MRPS23 – Small ribosomal subunit protein mS23, Homo sapiens [Q9Y3D9] (entries 1 to 256 of 768)

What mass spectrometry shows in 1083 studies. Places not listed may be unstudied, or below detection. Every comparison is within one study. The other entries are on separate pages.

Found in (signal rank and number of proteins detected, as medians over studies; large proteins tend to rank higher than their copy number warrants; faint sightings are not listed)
- skin tumor: rank 330 of 6500 (1 study)
- VL-17A cells: rank 360 of 6100 (1 study)
- intestine: rank 380 of 2600 (1 study)
- induced hepatocytes: rank 600 of 5900 (1 study)
- stem cell-derived islets: rank 580 of 4700 (1 study)
- PEO1 cells: rank 700 of 6300 (1 study)
- OV231 cells: rank 830 of 7200 (1 study)
- SW1463 cells: rank 960 of 8600 (1 study)
- lung adenocarcinoma cells: rank 880 of 7100 (2 studies, 580 to 1200)
- HK-2 cells: rank 720 of 4600 (2 studies, 260 to 1200)
- H1299 cells: rank 910 of 7300 (3 studies, 800 to 1600)
- MEG-01 cells: rank 920 of 7300 (2 studies, 840 to 990)
- pancreatic cancer cells: rank 850 of 6300 (3 studies, 610 to 3500)
- Flp-In T-REx 293 cells: rank 980 of 8300 (1 study)
- HSC-6 cells: rank 630 of 3200 (1 study)
- proximal tubular epithelial cells: rank 910 of 6400 (1 study)
- EA.hy926 cells: rank 1000 of 7900 (2 studies, 680 to 1400)
- pericytes (Homo sapiens with Severe acute respiratory syndrome coronavirus 2): rank 950 of 6500 (1 study)
- lymphoma cell lines: rank 1100 of 9100 (1 study)
- HEK293 Flp-In cells: rank 1100 of 8400 (1 study)
- SCC-25 cells: rank 710 of 3300 (1 study)
- 293T cells (Homo sapiens with Severe acute respiratory syndrome coronavirus 2): rank 1100 of 7600 (1 study)
- glioblastoma primary cells: rank 720 of 3200 (1 study)
- occipital artery: rank 830 of 4200 (1 study)
- prostate tumor orthograft (Homo sapiens with Mus musculus): rank 700 of 3000 (1 study)
- soleus muscle: rank 890 of 4700 (2 studies, 610 to 1200)
- pericytes (Homo sapiens with Human immunodeficiency virus 1 with Severe acute respiratory syndrome coronavirus 2): rank 1100 of 6500 (1 study)
- CD4+ T cells: rank 1200 of 7700 (2 studies, 870 to 1400)
- OVCAR-3 cells: rank 1100 of 7300 (3 studies, 980 to 1200)
- kidney tubules: rank 960 of 5000 (1 study)
- HepG2 cells: rank 1100 of 6000 (20 studies, middle half 870 to 1500)
- hESC-derived organoids: rank 1200 of 7200 (1 study)
- Flp-In 293 cells: rank 1200 of 7700 (1 study)
- cultured adipocytes: rank 1100 of 6000 (1 study)
- KM12C cells: rank 1200 of 6800 (1 study)
- NCI-H23 cells: rank 1000 of 5400 (2 studies)
- HMy2.C1R cells: rank 1300 of 7700 (1 study)
- RD cells: rank 1300 of 7700 (2 studies, 1200 to 1400)
- hCMEC/D3 cells: rank 1100 of 5500 (2 studies, 560 to 1600)
- pluripotent stem cells: rank 1100 of 5600 (1 study)
- BT12 cells: rank 720 of 2400 (1 study)
- U-87 MG cells: rank 1300 of 7900 (2 studies, 990 to 1600)
- Huh7 cells (Homo sapiens with Severe acute respiratory syndrome coronavirus 2): rank 1100 of 5900 (2 studies, 1100 to 1200)
- HT-29 cells: rank 1300 of 7100 (6 studies, 1100 to 3300)
- GSC456 glioblastoma stem cells: rank 1300 of 7000 (1 study)
- adrenal gland: rank 1200 of 6300 (3 studies, 1100 to 2400)
- NCI-H660 cells: rank 1500 of 9500 (1 study)
- MOLM-13 cells: rank 1200 of 5800 (3 studies, 520 to 2200)
- HD-MB03 cells: rank 1000 of 4300 (2 studies, 730 to 1300)
- leukemic stem/progenitor cells: rank 1400 of 7800 (1 study)
- PSN1 cells: rank 1500 of 8900 (1 study)
- SK-N-BE(2) cells: rank 1300 of 6600 (2 studies, 780 to 1800)
- A2780 cells: rank 1200 of 6100 (4 studies, 1000 to 1400)
- colon goblet cells: rank 1300 of 6800 (1 study)
- ABC-1 cells: rank 910 of 3300 (1 study)
- Merkel cell carcinoma xenograft tumor (Homo sapiens with Mus musculus): rank 1600 of 11000 (1 study)
- A431 cells: rank 1400 of 7900 (3 studies, 790 to 2000)
- JHOC-5 cells: rank 1300 of 6900 (2 studies, 1200 to 1400)
- imBMEP-A cells: rank 960 of 3500 (1 study)
- HCT-15 cells: rank 1200 of 5900 (2 studies, 560 to 1900)
- KM12SM cells: rank 1300 of 6700 (1 study)
- BLM cells: rank 1400 of 7700 (1 study)
- mobilized peripheral blood CD34+ cells: rank 1500 of 8300 (1 study)
- KM12 cells: rank 1200 of 5500 (2 studies, 650 to 1800)
- HL-60 cells: rank 1200 of 5400 (5 studies, 650 to 2000)
- colon cancer cells: rank 1300 of 6100 (1 study)
- low-grade serous ovarian carcinoma cell lines: rank 1200 of 5500 (1 study)
- LNCaP cells: rank 1200 of 5000 (8 studies, middle half 1100 to 1400)
- SW620 cells: rank 1400 of 6700 (4 studies, 1200 to 2300)
- T24 cells: rank 1300 of 5700 (3 studies, 1100 to 1900)
- ES-2 cells: rank 1200 of 4800 (1 study)
- rectal cancer: rank 1100 of 4000 (1 study)
- iPSC-derived cardiomyocytes: rank 1300 of 6000 (7 studies, 980 to 2900)
- BT-549 cells: rank 1400 of 7000 (3 studies, 1400 to 2800)
- temporal artery: rank 1100 of 4200 (1 study)
- neural progenitor cells: rank 1500 of 7300 (3 studies, 1100 to 1700)
- pericytes: rank 1400 of 6500 (1 study)
- MDA-MB-415 cells: rank 1100 of 4000 (1 study)
- SK-MEL-2 cells: rank 1400 of 6600 (1 study)
- neural stem cells: rank 1600 of 8400 (2 studies, 1400 to 1800)
- interventricular septum: rank 1300 of 5400 (1 study)
- RMG-1 cells: rank 880 of 2500 (1 study)
- hematopoietic stem cells: rank 1000 of 3500 (1 study)
- SW480 cells: rank 1400 of 6700 (8 studies, middle half 970 to 1700)
- WM239A cells: rank 1500 of 7200 (1 study)
- HEK293A cells: rank 1200 of 4400 (1 study)
- H441 cells: rank 1500 of 7600 (3 studies, 1200 to 1700)
- trophectoderm-like cells: rank 1600 of 8600 (1 study)
- embryonic stem cells: rank 1500 of 7100 (6 studies, 1100 to 3100)
- KMS-34 cells: rank 1200 of 4700 (1 study)
- T-REx-293 cells: rank 1500 of 7100 (2 studies, 1000 to 2000)
- RCC4 cells: rank 1400 of 6300 (1 study)
- telencephalic organoids: rank 1400 of 5900 (1 study)
- double-positive cells: rank 1400 of 5800 (1 study)
- IGROV1 cells: rank 1300 of 5200 (1 study)
- C3A cells: rank 1100 of 3400 (1 study)
- BT-474 cells: rank 1400 of 5800 (4 studies, 970 to 1800)
- neurons: rank 1400 of 5800 (1 study)
- OV81.2 cells: rank 1500 of 7200 (1 study)
- induced neurons: rank 1500 of 6400 (5 studies, 1000 to 4200)
- Huh7 cells (Homo sapiens with MERS coronavirus): rank 1500 of 6900 (1 study)
- MD55A3 cells: rank 1600 of 7700 (1 study)
- SQ20B cells: rank 1000 of 3200 (1 study)
- N/TERT-1 keratinocytes: rank 1500 of 6900 (1 study)
- SEM cells: rank 1700 of 8100 (1 study)
- cholangiocytes: rank 1600 of 7500 (1 study)
- DU145 cells: rank 1500 of 6200 (2 studies, 1300 to 1600)
- gastric cancer cell lines: rank 1600 of 7500 (1 study)
- breast tumor: rank 1300 of 4600 (5 studies, 790 to 2100)
- K562 cells: rank 1400 of 5900 (23 studies, middle half 1300 to 2000)
- OMM2.3 cells: rank 1100 of 3300 (1 study)
- KYSE-270 cells: rank 1700 of 8300 (1 study)
- A549 cells (Homo sapiens with Influenza A virus): rank 1600 of 7100 (4 studies, 1500 to 3400)
- RH36 cells: rank 1200 of 4300 (1 study)
- MV4-11 cells: rank 1500 of 6300 (6 studies, 890 to 2500)
- SH-SY5Y cells: rank 1600 of 7500 (13 studies, middle half 1400 to 2300)
- Huh7 cells: rank 1600 of 7300 (10 studies, middle half 1300 to 1700)
- dermal microvascular endothelial cells: rank 1500 of 6700 (2 studies, 960 to 2100)
- heart left ventricle: rank 1400 of 5500 (3 studies, 990 to 1600)
- prostate cancer cells: rank 1300 of 4500 (4 studies, 740 to 1700)
- induced pluripotent stem cells: rank 1600 of 7300 (18 studies, middle half 1100 to 2200)
- BeWo b30 cells: rank 1200 of 4000 (1 study)
- BE(2)-C cells: rank 1400 of 5400 (2 studies, 800 to 2100)
- astrocytes (Homo sapiens with Human immunodeficiency virus 1 with Severe acute respiratory syndrome coronavirus 2): rank 1400 of 5600 (1 study)
- 293T cells: rank 1400 of 5400 (2 studies, 1100 to 1800)
- SK-MEL-147 cells: rank 1700 of 8000 (1 study)
- endometrium: rank 1200 of 4000 (1 study)
- VM-Cub-1 cells: rank 960 of 2400 (1 study)
- cardiac microtissue: rank 1100 of 3300 (1 study)
- bladder cancer cell lines: rank 1400 of 4900 (1 study)
- SU.86.86 cells: rank 1800 of 7900 (1 study)
- H460 cells: rank 1400 of 4800 (2 studies, 1300 to 1500)
- prostate cancer organoids: rank 1700 of 7100 (1 study)
- MCF7 cells: rank 1400 of 4600 (28 studies, middle half 980 to 1700)
- HEK293 cells: rank 1500 of 6000 (47 studies, middle half 1100 to 1900)
- iPSC-derived astrocytes: rank 1600 of 6800 (4 studies, 1600 to 4000)
- RKO cells: rank 1500 of 5600 (8 studies, middle half 1100 to 1700)
- Mast97 cells: rank 1900 of 8700 (1 study)
- HBLAK cells: rank 990 of 2400 (1 study)
- colorectal adenoma: rank 1500 of 5200 (2 studies, 1400 to 1500)
- coronary artery endothelial cells: rank 1400 of 4700 (3 studies, 960 to 2000)
- MFM223 and MDA-MB-231 cells: rank 1700 of 6900 (1 study)
- HEK293T cells: rank 1500 of 5500 (42 studies, middle half 1000 to 1900)
- NCI-H292 cells: rank 910 of 2000 (1 study)
- PC-3 cells: rank 1700 of 6600 (8 studies, middle half 1500 to 1800)
- UMRC-2 cells: rank 1000 of 2400 (1 study)
- NLF cells: rank 1200 of 3600 (1 study)
- NIH:OVCAR-3 cells: rank 1400 of 4900 (1 study)
- SK-BR-3 cells: rank 1500 of 5600 (3 studies, 1400 to 1800)
- CaOV3 cells: rank 1500 of 5000 (1 study)
- SUM159PT cells: rank 1500 of 5600 (5 studies, 1100 to 3100)
- HaCaT cells: rank 1400 of 4900 (6 studies, 690 to 2200)
- A549-ACE2 cells: rank 1500 of 5700 (3 studies, 1500 to 2000)
- KCNR cells: rank 1900 of 8700 (1 study)
- Huh1 cells: rank 1600 of 5900 (2 studies, 1000 to 2200)
- Huh7 cells (Homo sapiens with SARS coronavirus): rank 1700 of 6500 (1 study)
- JSQ-3 cells: rank 1200 of 3300 (1 study)
- iPSC-derived cardiac cells: rank 1700 of 6800 (1 study)
- left atrium: rank 1500 of 5300 (1 study)
- EGI-1 cells: rank 1600 of 5800 (1 study)
- differentiated neural progenitor cells: rank 1600 of 5900 (1 study)
- iPSC-derived endothelial cells: rank 1700 of 6700 (1 study)
- Calu-3 cells: rank 1800 of 7400 (2 studies, 1600 to 2000)
- A549 cells: rank 1700 of 6300 (26 studies, middle half 1400 to 1800)
- cultured cancer cells: rank 1900 of 8300 (1 study)
- SD-1 cells: rank 1600 of 5700 (1 study)
- OECM-1 cells: rank 1700 of 6700 (1 study)
- astrocytes (Homo sapiens with Severe acute respiratory syndrome coronavirus 2): rank 1600 of 5600 (1 study)
- HT-1080 cells: rank 1500 of 5000 (5 studies, 1200 to 2400)
- Ramos cells: rank 1400 of 4500 (5 studies, 1100 to 2300)
- HCC1937 cells: rank 1400 of 4100 (1 study)
- OVSAHO cells: rank 1500 of 5000 (1 study)
- A549 cells (Homo sapiens with Severe acute respiratory syndrome coronavirus 2): rank 1400 of 4100 (4 studies, 1000 to 2200)
- QBI-293 cells: rank 1800 of 7000 (1 study)
- MIA PaCa-2 cells: rank 1700 of 6100 (9 studies, middle half 1300 to 2000)
- T47D cells: rank 1400 of 4300 (8 studies, middle half 1200 to 1600)
- HCT116 cells: rank 1500 of 5100 (34 studies, middle half 1400 to 1900)
- myocardium: rank 1100 of 2800 (1 study)
- MEL202 R625G-DEG cells: rank 1900 of 7900 (1 study)
- microglia: rank 1800 of 7200 (1 study)
- EBC-1 cells: rank 1500 of 5000 (2 studies, 1400 to 1600)
- HAP1 cells: rank 1800 of 7100 (11 studies, middle half 1600 to 2300)
- left ventricle: rank 1600 of 5000 (5 studies, 1500 to 1800)
- UM-UC-3 cells: rank 1400 of 4100 (2 studies, 1200 to 1600)
- 1411H cells: rank 1000 of 2100 (1 study)
- JJN-3 cells: rank 2000 of 8400 (1 study)
- BT-20 cells: rank 1700 of 6000 (2 studies, 1100 to 2300)
- GAMG cells: rank 1800 of 7000 (2 studies, 1800 to 1900)
- pancreatic β-like cell spheroids: rank 1100 of 2400 (1 study)
- iPSC-derived myoblasts: rank 1700 of 5700 (1 study)
- giant cell tumor of bone cells: rank 1900 of 7000 (1 study)
- valve interstitial cells: rank 1900 of 7600 (1 study)
- A549 cells (Homo sapiens with Human adenovirus C serotype 5): rank 1700 of 5600 (1 study)
- NBL-S cells: rank 1400 of 3900 (1 study)
- osteosarcoma cells: rank 1900 of 7100 (1 study)
- U2OS cells: rank 1700 of 5400 (17 studies, middle half 1100 to 2100)
- LX-2 cells: rank 1900 of 7300 (2 studies, 1700 to 2100)
- right atrium: rank 1600 of 5200 (2 studies, 1400 to 1900)
- NB1 cells: rank 2100 of 8300 (2 studies, 1400 to 2700)
- CuFi-5 cells: rank 1400 of 3700 (1 study)
- KURAMOCHI cells: rank 1600 of 5100 (1 study)
- LUHMES cells: rank 1500 of 4700 (2 studies, 1000 to 2100)
- NCI-H1975 cells: rank 2000 of 7900 (1 study)
- HMC3 cells: rank 2000 of 8100 (2 studies, 1100 to 3000)
- Jurkat cells: rank 1800 of 6200 (17 studies, middle half 1400 to 1900)
- SeAx cells: rank 1300 of 3500 (1 study)
- heart: rank 1300 of 3500 (4 studies, 540 to 1600)
- SIG-M5 cells: rank 1700 of 5800 (1 study)
- MAST109 cells: rank 2100 of 8700 (1 study)
- VCaP cells: rank 1800 of 6300 (2 studies, 1700 to 1900)
- PLB-985 cells: rank 1800 of 5900 (1 study)
- A549-ACE2 cells (Homo sapiens with Severe acute respiratory syndrome coronavirus 2): rank 1700 of 5700 (3 studies, 1500 to 2000)
- Panc-1 cells: rank 1900 of 6600 (5 studies, 970 to 2000)
- SK-N-SH cells (Homo sapiens with Severe acute respiratory syndrome coronavirus 2): rank 1600 of 4600 (1 study)
- cancer cell lines: rank 1900 of 6900 (2 studies, 1600 to 2200)
- MDA-MB-436 cells: rank 940 of 1600 (1 study)
- LP-1 cells: rank 2100 of 8100 (1 study)
- trophoblast stem cells: rank 1700 of 5200 (2 studies, 1400 to 2000)
- ME-1 cells: rank 1800 of 5800 (1 study)
- glioma stem cells: rank 2000 of 7000 (3 studies, 1700 to 2300)
- endothelial colony forming cells: rank 2100 of 8300 (1 study)
- MCF10A cells: rank 1600 of 4500 (10 studies, middle half 1500 to 1600)
- medulloblastoma tumor: rank 2100 of 8300 (1 study)
- skin organoid epidermis: rank 2000 of 7100 (1 study)
- PNT1A cells: rank 1700 of 5300 (1 study)
- hepatocyte-like cells: rank 1400 of 3300 (1 study)
- T-ALL cells: rank 1600 of 4800 (2 studies, 1400 to 1900)
- exocrine pancreas: rank 1800 of 5800 (2 studies, 1700 to 1900)
- tumor pericytes: rank 1800 of 5600 (1 study)
- colorectal cancer organoids: rank 1900 of 6300 (2 studies, 1300 to 2500)
- 22Rv1 cells: rank 1700 of 5100 (9 studies, middle half 1000 to 1900)
- colon organoids: rank 1800 of 5400 (2 studies, 1500 to 2000)
- HepAD38 cells: rank 1600 of 4400 (1 study)
- HEK293T cells (Homo sapiens with Severe acute respiratory syndrome coronavirus 2): rank 1700 of 5200 (1 study)
- Calu-3 cells (Homo sapiens with Severe acute respiratory syndrome coronavirus 2): rank 2100 of 7400 (3 studies, 1900 to 3100)
- adipocytes: rank 1500 of 3700 (2 studies)
- Caco-2 cells (Homo sapiens with Severe acute respiratory syndrome coronavirus 2): rank 1700 of 5100 (4 studies, 1000 to 3300)
- Hs 766T cells: rank 1300 of 2700 (1 study)
- NCI-H1568 cells: rank 2100 of 7200 (1 study)
- limbal epithelial stem cells: rank 1600 of 4100 (1 study)
- luminal progenitor cells: rank 1900 of 5800 (1 study)
- A549 cells (Homo sapiens with Influenza B virus): rank 1800 of 5300 (1 study)
- SK-N-BE(2) cells (Homo sapiens with Human alphaherpesvirus 3): rank 1800 of 5600 (1 study)
- ChiPS4 cells: rank 1500 of 3900 (1 study)
- EOL-1 cells: rank 1900 of 5900 (1 study)
- liver sinusoidal endothelial cells: rank 2000 of 6800 (1 study)
- 1321N1 cells: rank 2600 of 11000 (1 study)
- MNT-1 cells: rank 1900 of 5800 (2 studies, 1400 to 2300)
- OE33 cells: rank 1800 of 5500 (1 study)
- skin fibroblasts: rank 1700 of 4500 (5 studies, 1600 to 3000)
- bile duct: rank 1700 of 4600 (1 study)
- ERα-CALUX cells: rank 1700 of 4700 (1 study)
- iPSC-derived podocytes: rank 1500 of 3400 (1 study)
- amniotic fluid cells: rank 1300 of 2700 (1 study)
- CD8+ CAR-T cells: rank 2000 of 6400 (1 study)
- gastric tumor tissue: rank 970 of 1500 (1 study)